RABG3E (Ras-related protein RABG3e), Arabidopsis thaliana

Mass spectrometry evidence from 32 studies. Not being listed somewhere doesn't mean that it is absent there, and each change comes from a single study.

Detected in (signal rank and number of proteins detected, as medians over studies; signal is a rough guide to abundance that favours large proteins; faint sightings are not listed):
root | rank 710 of 6200 (4 studies, 400 to 1700)
leaf epidermis | rank 690 of 3700 (1 study)
seedling (Arabidopsis thaliana with Actinacidiphila bryophytorum) | rank 700 of 2400 (1 study)
seed | rank 1300 of 7800 (1 study)
seedling (Arabidopsis thaliana with Actinacidiphila cocklensis) | rank 760 of 2400 (1 study)
leaf trichomes | rank 530 of 940 (1 study)
cultured cells | rank 1300 of 5100 (2 studies, 800 to 1900)
seedling | rank 1300 of 4400 (8 studies, middle half 860 to 1700)
cell suspension culture | rank 1800 of 4800 (1 study)
shoot | rank 2200 of 5200 (4 studies, 360 to 4300)
leaf | rank 1700 of 3100 (4 studies, 1300 to 2200)
whole plant | rank 2200 of 4600 (5 studies, 1300 to 6100)
dry seed | rank 1900 of 2800 (1 study)

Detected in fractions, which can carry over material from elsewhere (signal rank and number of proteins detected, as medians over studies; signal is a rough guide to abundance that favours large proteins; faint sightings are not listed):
chloroplasts | rank 650 of 3700 (1 study)
root, plasma membrane | rank 750 of 4800 (1 study)
leaf, thylakoid membranes | rank 580 of 2000 (1 study)

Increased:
Arabidopsis thaliana Col-0 plants; nitrogen starvation vs control with nitrogen: 2.6x (n=4)
Arabidopsis thaliana plants; nitrogen starvation vs control with nitrogen, in atg5 knockout: 2.2x (n=4)
Arabidopsis thaliana plants; nitrogen starvation vs control with nitrogen, in atg7 knockout: 3.2x (n=4)
Arabidopsis thaliana plants; nitrogen starvation vs control with nitrogen, in atg8 nine-gene mutant: 2.3x (n=4)

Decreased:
seeds of Arabidopsis thaliana accession Cvi-0; imbibed (48 h) vs after-ripened seeds, monosomal fraction: 2.1x (n=3)
whole seedlings of Arabidopsis thaliana Col-0 grown 3 days in the dark; 72 h white light vs 0 h (etiolated): 1.5x (n=3)
whole seedlings of Arabidopsis thaliana Col-0 grown 3 days in the dark; 96 h white light vs 0 h (etiolated): 1.5x (n=3)